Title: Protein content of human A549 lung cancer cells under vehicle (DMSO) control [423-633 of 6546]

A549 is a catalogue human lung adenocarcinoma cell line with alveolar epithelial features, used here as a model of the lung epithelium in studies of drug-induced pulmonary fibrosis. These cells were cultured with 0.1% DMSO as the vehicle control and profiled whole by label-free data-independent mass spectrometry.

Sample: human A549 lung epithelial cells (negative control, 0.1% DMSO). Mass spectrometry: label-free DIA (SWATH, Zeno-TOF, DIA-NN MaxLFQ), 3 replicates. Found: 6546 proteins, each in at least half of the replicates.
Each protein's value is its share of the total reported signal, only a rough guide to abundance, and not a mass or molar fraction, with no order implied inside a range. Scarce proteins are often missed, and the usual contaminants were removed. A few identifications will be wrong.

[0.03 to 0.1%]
- ACAT1 – Acetyl-CoA acetyltransferase, mitochondrial
- ACAT2 – Acetyl-CoA acetyltransferase, cytosolic
- ACOT13 – Acyl-coenzyme A thioesterase 13
- ACTR3 – Actin-related protein 3
- ADSS2 – Adenylosuccinate synthetase isozyme 2
- AGR2 – Anterior gradient protein 2 homolog
- AK2 – Adenylate kinase 2, mitochondrial
- ALDH3A2 – Aldehyde dehydrogenase family 3 member A2
- ALDOC – Fructose-bisphosphate aldolase C
- ANXA11 – Annexin A11
- ANXA7 – Annexin A7
- ARF1 – ADP-ribosylation factor 1
- ARL6IP5 – PRA1 family protein 3
- ARPC2 – Actin-related protein 2/3 complex subunit 2
- ATP5MG – ATP synthase F(0) complex subunit g, mitochondrial
- ATP5PB – ATP synthase peripheral stalk subunit b, mitochondrial
- BLVRA – Biliverdin reductase A
- BSG – Basigin
- BZW2 – eIF5-mimic protein 1
- CACYBP – Calcyclin-binding protein
- CAD – Multifunctional protein CAD
- CAND1 – Cullin-associated NEDD8-dissociated protein 1
- CAST – Calpastatin
- CD151 – CD151 antigen
- CKAP4 – Cytoskeleton-associated protein 4
- COPB1 – Coatomer subunit beta
- COPB2 – Coatomer subunit beta'
- CORO1C – Coronin-1C
- COX6C – Cytochrome c oxidase subunit 6C
- CPNE3 – Copine-3
- CPS1 – Carbamoyl-phosphate synthase [ammonia], mitochondrial
- CTNNA1 – Catenin alpha-1
- DARS1 – Aspartate--tRNA ligase, cytoplasmic
- DDX1 – ATP-dependent RNA helicase DDX1
- DDX21 – Nucleolar RNA helicase 2
- DDX3X – ATP-dependent RNA helicase DDX3X
- DNAJA1 – DnaJ homolog subfamily A member 1
- DNM2 – Dynamin-2
- DSP – Desmoplakin
- DTYMK – Thymidylate kinase
- DYNC1H1 – Cytoplasmic dynein 1 heavy chain 1
- EIF3A – Eukaryotic translation initiation factor 3 subunit A
- EIF3B – Eukaryotic translation initiation factor 3 subunit B
- EIF3D – Eukaryotic translation initiation factor 3 subunit D
- EIF3E – Eukaryotic translation initiation factor 3 subunit E
- EIF3F – Eukaryotic translation initiation factor 3 subunit F
- EIF3G – Eukaryotic translation initiation factor 3 subunit G
- EIF3I – Eukaryotic translation initiation factor 3 subunit I
- EIF3K – Eukaryotic translation initiation factor 3 subunit K
- EIF4A3 – Eukaryotic initiation factor 4A-III
- EIF4B – Eukaryotic translation initiation factor 4B
- EIF4G1 – Eukaryotic translation initiation factor 4 gamma 1
- EPRS1 – Bifunctional glutamate/proline--tRNA ligase
- ETF1 – Eukaryotic peptide chain release factor subunit 1
- EXOC6 – Exocyst complex component 6
- FARSB – Phenylalanine--tRNA ligase beta subunit
- FDPS – Farnesyl pyrophosphate synthase
- FDXR – NADPH:adrenodoxin oxidoreductase, mitochondrial
- FKBP1A – Peptidyl-prolyl cis-trans isomerase FKBP1A
- FKBP3 – Peptidyl-prolyl cis-trans isomerase FKBP3
- FTL – Ferritin light chain
- FUBP1 – Far upstream element-binding protein 1
- GCLC – Glutamate--cysteine ligase catalytic subunit
- GLUD1 – Glutamate dehydrogenase 1, mitochondrial
- GMPS – GMP synthase [glutamine-hydrolyzing]
- GOT1 – Aspartate aminotransferase, cytoplasmic
- GSS – Glutathione synthetase
- HDGF – Hepatoma-derived growth factor
- HGD – Homogentisate 1,2-dioxygenase
- HNRNPAB – Heterogeneous nuclear ribonucleoprotein A/B
- HNRNPUL2 – Heterogeneous nuclear ribonucleoprotein U-like protein 2
- HPRT1 – Hypoxanthine-guanine phosphoribosyltransferase
- IARS1 – Isoleucine--tRNA ligase, cytoplasmic
- IQGAP1 – Ras GTPase-activating-like protein IQGAP1
- JUP – Junction plakoglobin
- KARS1 – Lysine--tRNA ligase
- LAMP2 – Lysosome-associated membrane glycoprotein 2
- LANCL1 – Glutathione S-transferase LANCL1
- LMNB1 – Lamin-B1
- MAP4 – Microtubule-associated protein 4
- MAT2A – S-adenosylmethionine synthase isoform type-2
- MATR3 – Matrin-3
- MCM5 – DNA replication licensing factor MCM5
- MCM7 – DNA replication licensing factor MCM7
- ME1 – NADP-dependent malic enzyme
- MPST – 3-mercaptopyruvate sulfurtransferase
- MTA1 – Metastasis-associated protein MTA1
- NACA – Nascent polypeptide-associated complex subunit alpha, muscle-specific form
- NAP1L4 – Nucleosome assembly protein 1-like 4
- NARS1 – Asparagine--tRNA ligase, cytoplasmic
- NASP – Nuclear autoantigenic sperm protein
- NDUFA4 – Cytochrome c oxidase subunit NDUFA4
- NOLC1 – Nucleolar and coiled-body phosphoprotein 1
- NPEPPS – Puromycin-sensitive aminopeptidase
- NUDC – Nuclear migration protein nudC
- OLA1 – Obg-like ATPase 1
- OTUB1 – Ubiquitin thioesterase OTUB1
- PDCD6IP – Programmed cell death 6-interacting protein
- PDHA1 – Pyruvate dehydrogenase E1 component subunit alpha, somatic form, mitochondrial
- PDHB – Pyruvate dehydrogenase E1 component subunit beta, mitochondrial
- PDLIM7 – PDZ and LIM domain protein 7
- PDXK – Pyridoxal kinase
- PEBP1 – Phosphatidylethanolamine-binding protein 1
- PHGDH – D-3-phosphoglycerate dehydrogenase
- PLOD2 – Procollagen-lysine,2-oxoglutarate 5-dioxygenase 2
- PMM2 – Phosphomannomutase 2
- PON2 – Serum paraoxonase/arylesterase 2
- PPME1 – Protein phosphatase methylesterase 1
- PPP1CA – Serine/threonine-protein phosphatase PP1-alpha catalytic subunit
- PPP2CB – Serine/threonine-protein phosphatase 2A catalytic subunit beta isoform
- PSMA2 – Proteasome subunit alpha type-2
- PSMA5 – Proteasome subunit alpha type-5
- PSMA6 – Proteasome subunit alpha type-6
- PSMB1 – Proteasome subunit beta type-1
- PSMB2 – Proteasome subunit beta type-2
- PSMB3 – Proteasome subunit beta type-3
- PSMB7 – Proteasome subunit beta type-7
- PSMC5 – 26S proteasome regulatory subunit 8
- PSMD13 – 26S proteasome non-ATPase regulatory subunit 13
- PSMD2 – 26S proteasome non-ATPase regulatory subunit 2
- PSMD8 – 26S proteasome non-ATPase regulatory subunit 8
- PSME1 – Proteasome activator complex subunit 1
- RAB6A – Ras-related protein Rab-6A
- RAD23B – UV excision repair protein RAD23 homolog B
- RDX – Radixin
- RNPEP – Aminopeptidase B
- RPL17 – Large ribosomal subunit protein uL22
- RPLP2 – Large ribosomal subunit protein P2
- RPN2 – Dolichyl-diphosphooligosaccharide--protein glycosyltransferase subunit 2
- RPS11 – Small ribosomal subunit protein uS17
- RRP9 – U3 small nucleolar RNA-interacting protein 2
- RUVBL1 – RuvB-like 1
- S100A10 – Protein S100-A10
- SAE1 – SUMO-activating enzyme subunit 1
- SEPTIN9 – Septin-9
- SERPINB1 – Leukocyte elastase inhibitor
- SERPINH1 – Serpin H1
- SFXN1 – Sideroflexin-1
- SLC1A5 – Neutral amino acid transporter B(0)
- SMARCA5 – SWI/SNF-related matrix-associated actin-dependent regulator of chromatin subfamily A member 5
- SNRNP70 – U1 small nuclear ribonucleoprotein 70 kDa
- SNRPB2 – U2 small nuclear ribonucleoprotein B''
- SNRPD1 – Small nuclear ribonucleoprotein Sm D1
- SPTAN1 – Spectrin alpha chain, non-erythrocytic 1
- SPTBN1 – Spectrin beta chain, non-erythrocytic 1
- SQSTM1 – Sequestosome-1
- SRM – Spermidine synthase
- SRRT – Serrate RNA effector molecule homolog
- SRSF1 – Serine/arginine-rich splicing factor 1
- SRXN1 – Sulfiredoxin-1
- SSBP1 – Single-stranded DNA-binding protein, mitochondrial
- SULT1A1 – Sulfotransferase 1A1
- SUMO1 – Small ubiquitin-related modifier 1
- SUMO2 – Small ubiquitin-related modifier 2
- TAGLN2 – Transgelin-2
- TARS1 – Threonine--tRNA ligase 1, cytoplasmic
- TBCB – Tubulin-folding cofactor B
- TFG – Protein TFG
- TFRC – Transferrin receptor protein 1
- TMED9 – Transmembrane emp24 domain-containing protein 9
- TNPO1 – Transportin-1
- TOP1 – DNA topoisomerase 1
- TXNL1 – Thioredoxin-like protein 1
- UBA2 – SUMO-activating enzyme subunit 2
- UQCRFS1 – Cytochrome b-c1 complex subunit Rieske, mitochondrial
- USP5 – Ubiquitin carboxyl-terminal hydrolase 5
- VPS29 – Vacuolar protein sorting-associated protein 29

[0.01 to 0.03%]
- AIFM1 – Apoptosis-inducing factor 1, mitochondrial
- ALCAM – CD166 antigen
- ARCN1 – Coatomer subunit delta
- ATP1B1 – Sodium/potassium-transporting ATPase subunit beta-1
- CA12 – Carbonic anhydrase 12
- CD9 – CD9 antigen
- CUL2 – Cullin-2
- CYP24A1 – 1,25-dihydroxyvitamin D(3) 24-hydroxylase, mitochondrial
- DHX15 – ATP-dependent RNA helicase DHX15
- EIF3C – Eukaryotic translation initiation factor 3 subunit C
- EIF5 – Eukaryotic translation initiation factor 5
- GLOD4 – Glyoxalase domain-containing protein 4
- HNRNPA0 – Heterogeneous nuclear ribonucleoprotein A0
- IPO7 – Importin-7
- ITPA – Inosine triphosphate pyrophosphatase
- LYPLA1 – Acyl-protein thioesterase 1
- MAPK1 – Mitogen-activated protein kinase 1
- MARS1 – Methionine--tRNA ligase, cytoplasmic
- MYO1C – Unconventional myosin-Ic
- NNMT – Nicotinamide N-methyltransferase
- PCYOX1 – Prenylcysteine oxidase 1
- PGM1 – Phosphoglucomutase-1
- PGP – Glycerol-3-phosphate phosphatase
- PIR – Pirin
- PLA2G4A – Cytosolic phospholipase A2
- PRMT5 – Protein arginine N-methyltransferase 5
- PSMB5 – Proteasome subunit beta type-5
- PSMC2 – 26S proteasome regulatory subunit 7
- PSMD14 – 26S proteasome non-ATPase regulatory subunit 14
- RAB2A – Ras-related protein Rab-2A
- RFC4 – Replication factor C subunit 4
- RTCB – RNA-splicing ligase RtcB homolog
- SARS1 – Serine--tRNA ligase, cytoplasmic
- SF3B3 – Splicing factor 3B subunit 3
- SMS – Spermine synthase
- SNU13 – NHP2-like protein 1
- SSR4 – Translocon-associated protein subunit delta
- STT3A – Dolichyl-diphosphooligosaccharide--protein glycosyltransferase subunit STT3A
- TP53I3 – Quinone oxidoreductase PIG3
- TRIM28 – Transcription intermediary factor 1-beta
- TSPAN3 – Tetraspanin-3
- UBE2M – NEDD8-conjugating enzyme Ubc12
- VAPA – Vesicle-associated membrane protein-associated protein A
- VPS26A – Vacuolar protein sorting-associated protein 26A